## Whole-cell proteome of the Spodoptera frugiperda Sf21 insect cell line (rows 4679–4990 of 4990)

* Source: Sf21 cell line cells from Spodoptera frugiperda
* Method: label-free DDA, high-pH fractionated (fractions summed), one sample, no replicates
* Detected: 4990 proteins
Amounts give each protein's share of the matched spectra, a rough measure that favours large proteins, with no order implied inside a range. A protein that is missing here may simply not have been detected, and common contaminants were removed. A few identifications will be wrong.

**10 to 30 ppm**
* A0A9R0CXP4, SFRICE_003143
* atg8, Autophagy related protein 8 [A0A1Z2TIV3]
* LOC118261723, Uncharacterized protein LOC118261723 [A0A9R0E347]
* LOC118262203, Peptide-methionine (R)-S-oxide reductase [A0A9R0EEV5]
* LOC118262343, Membrane-bound transcription factor site-1 protease [A0A9R0CU62]
* LOC118262393, GTPase-activating protein [A0A9R0EFG4]
* LOC118262415, DNA replication complex GINS protein SLD5 [A0A2H1X1Y0]
* LOC118262500, Mediator of RNA polymerase II transcription subunit 12 isoform X1 [A0A9R0DTY0]
* LOC118262538, Formin-binding protein 1-like isoform X1 [A0A9R0DU01]
* LOC118262572, Autophagy protein 5 [A0A2H1W0G2]
* LOC118262725, Growth hormone-regulated TBC protein 1 [A0A2H1V8G7]
* LOC118262731, Protein NDRG3 isoform X1 [A0A9R0CV13]
* LOC118262743, Lipopolysaccharide-induced tumor necrosis factor-alpha factor [A0A2H1W2I3]
* LOC118262760, Homeobox protein B-H2 [A0A9R0CUZ2]
* LOC118262794, RUS family member 1 [A0A9R0E8J6]
* LOC118262831, Zinc finger protein Xfin [A0A9R0CV52]
* LOC118262990, Transmembrane protein 43 homolog [A0A9R0DUG5]
* LOC118263009, U7 snRNA-associated Sm-like protein LSm11 isoform X1 [A0A9R0DTV1]
* LOC118263036, Uncharacterized protein LOC118263036 [A0A9R0CVI3]
* LOC118263159, Uncharacterized protein LOC118263159 [A0A9R0DTB8]
* LOC118263261, Uncharacterized protein LOC118263261 [A0A9R0EFQ7]
* LOC118263295, Uncharacterized protein LOC118263295 isoform X1 [A0A9R0CW33]
* LOC118263423, Polypeptide N-acetylgalactosaminyltransferase [A0A9R0CW81]
* LOC118263425, Mediator of RNA polymerase II transcription subunit 7 [A0A2H1V2F5]
* LOC118263465, DENN domain-containing protein 5B [A0A9R0EAU6]
* LOC118263504, Gallerimycin-like [A0A9R0EG84]
* LOC118263535, G1/S-specific cyclin-D3 [A0A2H1W4P5]
* LOC118263800, Uncharacterized protein LOC118263800 [A0A9R0EGG7]
* LOC118264009, Hexosyltransferase [A0A9R0CX58]
* LOC118264085, Zinc finger protein 28 isoform X1 [A0A9R0E8D9]
* LOC118264133, Sorting nexin-8 isoform X1 [A0A9R0E8U9]
* LOC118264138, SFRICE_038482 [A0A2H1X5Q7]
* LOC118264171, SFRICE_037696 [A0A2H1X3J3]
* LOC118264464, Ubiquitin-like protein ATG12 [A0A2H1VRJ5]
* LOC118264502, N-sulphoglucosamine sulphohydrolase-like [A0A9R0EH25]
* LOC118264509, Uncharacterized protein LOC118264509 [A0A9R0EGY7]
* LOC118264693, Cytosolic Fe-S cluster assembly factor NUBP2 homolog [A0A9R0CY40]
* LOC118264965, E2 ubiquitin-conjugating enzyme [A0A2H1WH50]
* LOC118264971, ATP-binding cassette subfamily G member 4 isoform X1 [A0A9R0EHA7]
* LOC118265293, DNA replication complex GINS protein PSF1 [A0A2H1VK42]
* LOC118265335, Male-enhanced antigen 1 [A0A2H1VNA4]
* LOC118265366, Breast cancer type 1 susceptibility protein homolog [A0A9R0EH80]
* LOC118265394, THAP domain-containing protein 1-like [A0A9R0EBU9]
* LOC118265589, Transcription factor Adf-1 [A0A9R0EHQ3]
* LOC118265622, Ethanolaminephosphotransferase 1 [A0A2H1V6D9]
* LOC118265659, Uncharacterized protein LOC118265659 [A0A9R0EHS5]
* LOC118265733, General transcription factor IIH subunit 4 [A0A9R0DPK5]
* LOC118265868, Phospholipid-transporting ATPase ABCA3 [A0A9R0DQ39]
* LOC118265926, Muskelin [A0A9R0CZL5]
* LOC118265981, Peroxisomal leader peptide-processing protease [A0A9R0EWB0]
* LOC118266591, Spatacsin [A0A9R0EHY5]
* LOC118266681, SFRICE_000562 [A0A2H1WGY5]
* LOC118266758, Protein RER1 [A0A2H1VH83]
* LOC118266926, Uncharacterized protein LOC118266926 [A0A9R0EIB8]
* LOC118266928, RNA helicase [A0A9R0D178]
* LOC118266939, BTB/POZ domain-containing adapter for CUL3-mediated RhoA degradation protein 3 [A0A2H1WJY7]
* LOC118267072, DNA repair protein RAD51 homolog 4 [A0A9R0D1A3]
* LOC118267123, Cyclic AMP response element-binding protein B isoform X1 [A0A2H1W9Y2]
* LOC118267175, Uncharacterized protein LOC118267175 [A0A9R0D1U4]
* LOC118267187, Aurora kinase [A0A2H1VUQ0]
* LOC118267193, SFRICE_001072 [A0A2H1WZE7]
* LOC118267232, Ecdysone-inducible protein E75 [A0A9R0D1Y3]
* LOC118267266, Caspase-1-like [A0A9R0EJ54]
* LOC118267431, Galactosylgalactosylxylosylprotein 3-beta-glucuronosyltransferase [A0A9R0D1X0]
* LOC118267457, Protein Smaug [A0A9R0EIQ0]
* LOC118267559, GATOR complex protein NPRL3 [A0A9R0D276]
* LOC118267995, Biogenesis of lysosome-related organelles complex 1 subunit 2 isoform X1 [A0A9R0D2S1]
* LOC118268125, Uncharacterized protein LOC118268125 isoform X1 [A0A9R0ECA2]
* LOC118268335, Uncharacterized protein C15orf61 isoform X1 [A0A9R0EK09]
* LOC118268848, Acetyl-coenzyme A transporter 1 [A0A9R0D461]
* LOC118268997, SFRICE_006086 [A0A2H1V1D7]
* LOC118269373, LDLR chaperone boca [A0A2H1WZX3]
* LOC118269580, Lipid storage droplets surface-binding protein 2 isoform X1 [A0A2H1W2F2]
* LOC118269596, 28S ribosomal protein S24, mitochondrial [A0A9R0D5E3]
* LOC118269631, Leucine-rich repeat protein soc-2 homolog [A0A9R0EKT4]
* LOC118269698, Chaoptin isoform X1 [A0A9R0EBE4]
* LOC118269723, Protein CREG1 isoform X1 [A0A9R0EKL6]
* LOC118269794, DNA helicase MCM9 [A0A9R0F6V9]
* LOC118270139, Protein toll [A0A9R0F7I1]
* LOC118270228, Tetraspanin [A0A9R0D6B7]
* LOC118270926, Uncharacterized protein LOC118270926 [A0A9R0D6W9]
* LOC118271229, Vacuolar-sorting protein SNF8 [A0A2H1VNK1]
* LOC118271381, Uncharacterized protein LOC118271381 [A0A9R0D7C5]
* LOC118271388, Uncharacterized protein LOC118271388 isoform X1 [A0A9R0D7E4]
* LOC118271582, RING-box protein 2 [A0A9R0D7H8]
* LOC118271776, Transcription initiation factor TFIID subunit 9 [A0A9R0ELS3]
* LOC118271831, Uncharacterized protein LOC118271831 [A0A9R0D820]
* LOC118271944, Uncharacterized protein LOC118271944 [A0A9R0EM19]
* LOC118272045, Kelch-like protein diablo [A0A9R0DMS0]
* LOC118272051, SFRICE_006061 [A0A2H1V543]
* LOC118272101, Pericentrin isoform X1 [A0A9R0D8B8]
* LOC118272109, microsomal triglyceride transfer protein large subunit [A0A9R0D8H0]
* LOC118272183, chromosome transmission fidelity protein 18 homolog [A0A9R0ETZ3]
* LOC118272395, Centromere/kinetochore protein zw10 homolog [A0A9R0EM79]
* LOC118272427, N-terminal E2 ubiquitin-conjugating enzyme [A0A9R0EME2]
* LOC118272645, MAPK regulated corepressor interacting protein 2 [A0A2H1VRE9]
* LOC118272654, Methyltransferase-like protein 22 [A0A9R0D993]
* LOC118272693, SFRICE_002207 [A0A2H1W863]
* LOC118272816, Uncharacterized protein LOC118272816 isoform X1 [A0A9R0F7F5]
* LOC118272830, SERF-like protein [A0A2H1VZM2]
* LOC118272840, folate gamma-glutamyl hydrolase [A0A9R0D9P6]
* LOC118272942, Coiled-coil domain-containing protein 93 [A0A9R0DLK2]
* LOC118273004, Uncharacterized protein LOC118273004 [A0A9R0EMU1]
* LOC118273017, F-box/SPRY domain-containing protein 1 [A0A9R0D9T0]
* LOC118273053, ATP synthase mitochondrial F1 complex assembly factor 2 [A0A9R0D9W9]
* LOC118273100, Uncharacterized protein LOC118273100 [A0A9R0D9S2]
* LOC118273129, RNA methyltransferase [A0A9R0DA17]
* LOC118273130, FMR1-interacting protein NUFIP1 [A0A9R0DA31]
* LOC118273138, Neural-cadherin isoform X2 [A0A9R0EMW9]
* LOC118273141, Uncharacterized protein LOC118273141 isoform X1 [A0A9R0DA83]
* LOC118273204, Signal peptidase complex subunit 2 [A0A2H1V606]
* LOC118273248, Pre-mRNA-splicing factor CWC22 homolog [A0A9R0EN34]
* LOC118273307, Uncharacterized protein LOC118273307 isoform X1 [A0A9R0EC85]
* LOC118273345, Negative elongation factor E isoform X1 [A0A9R0DAF8]
* LOC118273485, Suppressor APC domain-containing protein 2 [A0A9R0DB21]
* LOC118273498, Programmed cell death protein 10 [A0A9R0EN89]
* LOC118273523, Carbonyl reductase [A0A2H1WXI4]
* LOC118273529, Bcl-2-related ovarian killer protein homolog A-like [A0A9R0DB55]
* LOC118273581, Calcium channel flower [A0A9R0DAT4]
* LOC118273694, Vacuolar protein sorting-associated protein 52 homolog [A0A9R0DUG6]
* LOC118273746, SHC-transforming protein 1 [A0A9R0DYA2]
* LOC118273924, Zinc transporter ZIP3 [A0A9R0DBN8]
* LOC118273930, Ankyrin repeat domain-containing protein 49 [A0A2H1WC11]
* LOC118274058, Immediate early response 3-interacting protein 1 [A0A2H1V1B8]
* LOC118274127, Cytochrome c oxidase assembly protein COX16 homolog, mitochondrial [A0A2H1VGS0]
* LOC118274161, RecQ-like DNA helicase BLM [A0A9R0ENU4]
* LOC118274207, Endoplasmic reticulum transmembrane protein [A0A9R0DCE0]
* LOC118274548, Uncharacterized protein LOC118274548 isoform X1 [A0A9R0EX11]
* LOC118274565, Septin [A0A9R0EP33]
* LOC118274578, Max-binding protein MNT [A0A9R0DCI7]
* LOC118274670, NAD-dependent protein deacylase [A0A9R0DD33]
* LOC118274710, Arginine/serine-rich coiled-coil protein 2 isoform X1 [A0A9R0DCP6]
* LOC118274832, Peroxisome assembly protein 12 [A0A9R0DTN1]
* LOC118274947, N-glycosylase/DNA lyase [A0A9R0DD24]
* LOC118274981, N-acetylglucosamine-6-sulfatase isoform X1 [A0A9R0EXE2]
* LOC118275034, cystathionine gamma-lyase [A0A9R0DW77]
* LOC118275050, Uncharacterized protein LOC118275050 [A0A9R0DDK8]
* LOC118275076, Ceramide synthase 6 isoform X1 [A0A9R0DTN8]
* LOC118275197, Uncharacterized protein LOC118275197 [A0A9R0EQ98]
* LOC118275203, Zinc finger protein 271 isoform X1 [A0A9R0EXD1]
* LOC118275307, Mediator of RNA polymerase II transcription subunit 27 [A0A9R0DDA2]
* LOC118275431, UDP-D-xylose:beta-D-glucoside alpha-1,3-D-xylosyltransferase [A0A9R0EPU3]
* LOC118275448, Uncharacterized protein LOC118275448 isoform X1 [A0A9R0DQE0]
* LOC118275688, Protein salvador homolog 1 isoform X1 [A0A2H1WYP9]
* LOC118275805, Uncharacterized protein LOC118275805 [A0A9R0EQ26]
* LOC118275831, Proline-, glutamic acid- and leucine-rich protein 1 [A0A9R0DQJ3]
* LOC118275973, Monocarboxylate transporter 3 isoform X1 [A0A9R0DET0]
* LOC118276196, DNAation factor subunit alpha [A0A2H1W0V8]
* LOC118276298, SRR1-like protein isoform X1 [A0A9R0DEP8]
* LOC118276336, Guanine nucleotide-binding protein subunit beta-like protein 1 [A0A2H1WMD0]
* LOC118276406, PRADC1-like protein isoform X1 [A0A9R0DF04]
* LOC118277136, Cytochrome c oxidase subunit 6C [A0A2H1VE38]
* LOC118277310, Uncharacterized protein LOC118277310 [A0A9R0DRT8]
* LOC118277332, Sorting nexin-17 [A0A9R0DGH5]
* LOC118277374, Syntaxin-16 isoform X1 [A0A9R0DGK2]
* LOC118277459, RING-type E3 ubiquitin transferase [A0A9R0DGA1]
* LOC118277522, N-acetyltransferase eco [A0A9R0ER74]
* LOC118277550, KxDL motif-containing protein CG10681 [A0A9R0DGC7]
* LOC118277787, Uncharacterized oxidoreductase TM_0325 [A0A9R0ERD7]
* LOC118277837, Tight junction protein ZO-1 isoform X1 [A0A9R0DGR8]
* LOC118277856, glutathione-specific gamma-glutamylcyclotransferase [A0A2H1WMW0]
* LOC118277874, Coiled-coil domain-containing protein R3HCC1L isoform X1 [A0A9R0ER64]
* LOC118277939, Transcription initiation factor TFIID subunit 12 [A0A2H1X0Q1]
* LOC118277968, Uncharacterized protein LOC118277968 [A0A9R0DGW7]
* LOC118278004, RING finger and SPRY domain-containing protein 1 isoform X1 [A0A9R0DHK5]
* LOC118278140, DNA repair protein RAD51 homolog 3 [A0A9R0DZF0]
* LOC118278284, Biotin--protein ligase isoform X1 [A0A9R0ERN4]
* LOC118278373, Uncharacterized protein LOC118278373 [A0A9R0E4Z9]
* LOC118278661, Zinc finger protein 197 isoform X1 [A0A9R0E631]
* LOC118278781, Uncharacterized protein LOC118278781 isoform X1 [A0A9R0E6S7]
* LOC118278816, Neurofilament heavy polypeptide-like [A0A9R0E4X0]
* LOC118278884, Probable WRKY transcription factor protein 1 isoform X1 [A0A9R0F1W4]
* LOC118278997, UDP-glucose 6-dehydrogenase [A0A9R0ERW5]
* LOC118279068, Ribosomal protein S6 kinase delta-1 isoform X1 [A0A9R0DVQ6]
* LOC118279137, Chromatin complexes subunit BAP18-like [A0A2H1V4Z7]
* LOC118279157, Homer protein homolog 2 isoform X1 [A0A9R0DI12]
* LOC118279169, Uncharacterized protein LOC118279169 [A0A9R0DWI0]
* LOC118279224, FXNA-like protease [A0A9R0ERU0]
* LOC118279280, Meiosis-specific coiled-coil domain-containing protein MEIOC isoform X1 [A0A9R0ES73]
* LOC118279613, Uncharacterized protein LOC118279613 isoform X1 [A0A9R0F101]
* LOC118279735, Ephrin-B2a [A0A2H1V114]
* LOC118279873, Regulatory protein zeste [A0A9R0E474]
* LOC118280195, protein-tyrosine-phosphatase [A0A9R0F2S8]
* LOC118280228, tau-tubulin kinase homolog Asator [A0A9R0E369]
* LOC118280324, SFRICE_014828 [A0A2H1V4P5]
* LOC118280392, Cystinosin homolog [A0A9R0DJ84]
* LOC118280431, Lachesin [A0A9R0ESD2]
* LOC118280455, Juvenile hormone esterase [A0A9R0ESD6]
* LOC118280474, Folliculin-interacting protein 2 isoform X1 [A0A9R0DJB2]
* LOC118280626, SFRICE_029754 [A0A2H1W7R5]
* LOC118280922, Uncharacterized protein LOC118280922 isoform X1 [A0A9R0E1B3]
* LOC118280996, SFRICE_012583 [A0A2H1V5G6]
* LOC118281045, Spherulin-2A-like isoform X2 [A0A9R0ET20]
* LOC118281209, Exopolyphosphatase PRUNE1 isoform X2 [A0A9R0F025]
* LOC118281571, SFRICE_028669 [A0A2H1VCU1]
* LOC118281607, peptidyl-tRNA hydrolase [A0A9R0DK39]
* LOC118281687, Protein KIAA0100 isoform X1 [A0A9R0F338]
* LOC118281748, Baculoviral IAP repeat-containing protein 3 isoform X1 [A0A9R0DKV0]
* LOC118281761, GTP-binding protein Di-Ras2 isoform X1 [A0A2H1V241]
* LOC118281776, INO80 complex subunit C [A0A2H1VL66]
* LOC118282122, Integrator complex subunit 12 [A0A2H1V257]
* LOC118282435, Uncharacterized protein LOC118282435 [A0A9R0E1I0]
* LOC126910605, Cell cycle control protein 50A isoform X1 [A0A9R0DT61]
* LOC126910656, TAR DNA-binding protein 43 [A0A2H1WGD2]
* LOC126910660, Protein-L-histidine N-pros-methyltransferase-like isoform X1 [A0A9R0DLJ6]
* LOC126910718, SFRICE_011147 [A0A2H1VZJ5]
* LOC126910789, Transcription initiation factor TFIID subunit 8 [A0A2H1VJ30]
* LOC126910845, Uncharacterized protein LOC126910845 [A0A9R0DP78]
* LOC126910942, Hexosyltransferase [A0A9R0DQH8]
* LOC126911087, Uncharacterized protein LOC126911087 isoform X1 [A0A9R0DRU6]
* LOC126911460, Cytochrome c oxidase assembly protein COX18, mitochondrial [A0A9R0DWK6]
* LOC126911530, Metallo-beta-lactamase domain-containing protein 1 [A0A2H1VVJ5]
* LOC126911834, MIP18 family protein galla-2-like [A0A2H1VX78]
* LOC126911843, LOW QUALITY PROTEIN: uncharacterized protein LOC126911843 [A0A9R0F2H8]
* LOC126911931, Zinc finger matrin-type protein 2 [A0A9R0F1V8]
* LOC126912932, Uncharacterized protein LOC126912932 [A0A9R0F5C9]
* LOC126913078, Uncharacterized protein LOC126913078 [A0A9R0EEU8]
* RpL37, Large ribosomal subunit protein eL37 [Q962S7]
* SFRICE010793.2, SFRICE010793.2 [A0A2H1VE14]
* SFRICE016163.2, Carboxylic ester hydrolase [A0A2H1VS32]
* SFRICE024436.2, DnaJ homolog subfamily C member 25 homolog [A0A2H1WUS9]
* SFRICE025688.2, Carboxylic ester hydrolase [A0A2H1WVG2]
* SFRICE_000208, SFRICE_000208 [A0A2H1W091]
* SFRICE_000422, SFRICE_000422 [A0A2H1VQW2]
* SFRICE_000827, SFRICE_000827 [A0A2H1V278]
* SFRICE_000943, Chloride channel protein [A0A2H1WXZ8]
* SFRICE_001062, SFRICE_001062 [A0A2H1VHX1]
* SFRICE_001344, SFRICE_001344 [A0A2H1W3X0]
* SFRICE_001652, SFRICE_001652 [A0A2H1VH49]
* SFRICE_001680, Histone deacetylase [A0A2H1V4J4]
* SFRICE_001696, Elongation factor G2 [A0A2H1WFC6]
* SFRICE_002233, SFRICE_002233 [A0A2H1V3X2]
* SFRICE_002262, SFRICE_002262 [A0A2H1WAD7]
* SFRICE_002386, SFRICE_002386 [A0A2H1WJ71]
* SFRICE_002419, SFRICE_002419 [A0A2H1WJF4]
* SFRICE_002430, non-specific serine/threonine protein kinase [A0A2H1VAY4]
* SFRICE_002772, SFRICE_002772 [A0A2H1W8L6]
* SFRICE_002873, SFRICE_002873 [A0A2H1V8E3]
* SFRICE_002963, SFRICE_002963 [A0A2H1W5A0]
* SFRICE_003037, SFRICE_003037 [A0A2H1WFC9]
* SFRICE_003195, Histone-lysine N-methyltransferase Suv4-20 [A0A2H1VCK7]
* SFRICE_003339, SFRICE_003339 [A0A2H1VGK1]
* SFRICE_003364, tRNA (34-2'-O)-methyltransferase regulator WDR6 [A0A2H1WUE9]
* SFRICE_003493, SFRICE_003493 [A0A2H1X1J2]
* SFRICE_003536, SFRICE_003536 [A0A2H1VWU5]
* SFRICE_004238, SFRICE_004238 [A0A2H1VKE2]
* SFRICE_004372, SFRICE_004372 [A0A2H1WMS7]
* SFRICE_004393, SFRICE_004393 [A0A2H1VZK9]
* SFRICE_004714, Enolase-phosphatase E1 [A0A2H1VDQ7]
* SFRICE_004745, MAP kinase-activating death domain protein [A0A2H1W5B8]
* SFRICE_005040, SFRICE_005040 [A0A2H1VQD5]
* SFRICE_005298, SFRICE_005298 [A0A2H1VNC7]
* SFRICE_005341, SFRICE_005341 [A0A2H1VVU7]
* SFRICE_005505, SFRICE_005505 [A0A2H1X2I7]
* SFRICE_005555, SFRICE_005555 [A0A2H1VUY7]
* SFRICE_005962, SFRICE_005962 [A0A2H1W8V8]
* SFRICE_006178, DNA helicase [A0A2H1WGF4]
* SFRICE_007041, SFRICE_007041 [A0A2H1WUA7]
* SFRICE_007342, Cysteine protease [A0A2H1WZJ1]
* SFRICE_007549, SFRICE_007549 [A0A2H1W4K6]
* SFRICE_007593, SFRICE_007593 [A0A2H1WKM6]
* SFRICE_008432, Large ribosomal subunit protein bL35m [A0A2H1V8B4]
* SFRICE_008850, SFRICE_008850 [A0A2H1V541]
* SFRICE_008890, SFRICE_008890 [A0A2H1VMV2]
* SFRICE_009091, SFRICE_009091 [A0A2H1WZK4]
* SFRICE_009708, SFRICE_009708 [A0A2H1VM34]
* SFRICE_010051, SFRICE_010051 [A0A2H1WZN8]
* SFRICE_010778, SFRICE_010778 [A0A2H1VEI0]
* SFRICE_010876, SFRICE_010876 [A0A2H1VGM5]
* SFRICE_011056, SFRICE_011056 [A0A2H1V5S7]
* SFRICE_011398, LYR motif-containing protein 9 [A0A2H1W0P2]
* SFRICE_011550, SFRICE_011550 [A0A2H1W7S8]
* SFRICE_011557, SFRICE_011557 [A0A2H1VC33]
* SFRICE_013662, SFRICE_013662 [A0A2H1VFB1]
* SFRICE_013663, SFRICE_013663 [A0A2H1VFC4]
* SFRICE_013940, Cytosolic beta-glucosidase [A0A2H1W426]
* SFRICE_014408, SFRICE_014408 [A0A2H1V3Z4]
* SFRICE_014973, SFRICE_014973 [A0A2H1VVQ9]
* SFRICE_015130, SFRICE_015130 [A0A2H1W0P6]
* SFRICE_015170, BLOC-1-related complex subunit 5 [A0A2H1VSE4]
* SFRICE_015230, sulfite oxidase [A0A2H1VZR0]
* SFRICE_015267, SFRICE_015267 [A0A2H1WV24]
* SFRICE_015759, RRP15-like protein [A0A2H1X080]
* SFRICE_015871, SFRICE_015871 [A0A2H1WBR1]
* SFRICE_017026, SFRICE_017026 [A0A2H1W0X5]
* SFRICE_018268, DNA 3'-5' helicase [A0A2H1WIP2]
* SFRICE_018421, Lysophospholipid acyltransferase 7 [A0A2H1WJX8]
* SFRICE_018604, TBC1 domain family member 23 [A0A2H1VAU5]
* SFRICE_019873, SFRICE_019873 [A0A2H1VL69]
* SFRICE_020262, SFRICE_020262 [A0A2H1VXV6]
* SFRICE_021105, SFRICE_021105 [A0A2H1VIG9]
* SFRICE_021207, SFRICE_021207 [A0A2H1VS02]
* SFRICE_021322, SFRICE_021322 [A0A2H1VNP1]
* SFRICE_021926, SFRICE_021926 [A0A2H1WPM2]
* SFRICE_022165, SFRICE_022165 [A0A2H1VPH9]
* SFRICE_024513, SFRICE_024513 [A0A2H1WNR7]
* SFRICE_026096, tRNA N(3)-methylcytidine methyltransferase [A0A2H1WXR6]
* SFRICE_026461, SFRICE_026461 [A0A2H1WB62]
* SFRICE_026662, SFRICE_026662 [A0A2H1WB72]
* SFRICE_028389, SFRICE_028389 [A0A2H1WEX8]
* SFRICE_030761, SFRICE_030761 [A0A2H1WLJ7]
* SFRICE_030899, SFRICE_030899 [A0A2H1VDU1]
* SFRICE_031521, SFRICE_031521 [A0A2H1WIL5]
* SFRICE_031609, SFRICE_031609 [A0A2H1WND7]
* SFRICE_033323, SFRICE_033323 [A0A2H1X3A3]
* SFRICE_034687, SFRICE_034687 [A0A2H1WRE3]
* SFRICE_034688, SFRICE_034688 [A0A2H1WA91]
* SFRICE_036077, Beta-1,4-N-acetylgalactosaminyltransferase [A0A2H1WVA9]
* SFRICE_036506, Protein C10 [A0A2H1X1I5]
* SFRICE_037635, SFRICE_037635 [A0A2H1WEM6]
* SFRICE_038518, SFRICE_038518 [A0A2H1WTW6]
* SFRICE_038805, SFRICE_038805 [A0A2H1VJS8]